Putative acetyltransferase (PA14_14160) in Pseudomonas aeruginosa

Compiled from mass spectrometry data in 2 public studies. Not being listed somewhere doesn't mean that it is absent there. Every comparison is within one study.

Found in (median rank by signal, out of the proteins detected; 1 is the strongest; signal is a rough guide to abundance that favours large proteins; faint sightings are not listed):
• pellicle biofilm  no. 1100 of 1800 (1 study)
• cultured cells  no. 2900 of 4400 (1 study)

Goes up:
• Pseudomonas aeruginosa UCBPP-PA14 cells in MOPS minimal medium; nutrient-replete growth vs 48 h nitrogen starvation: 1.5-fold (n=4)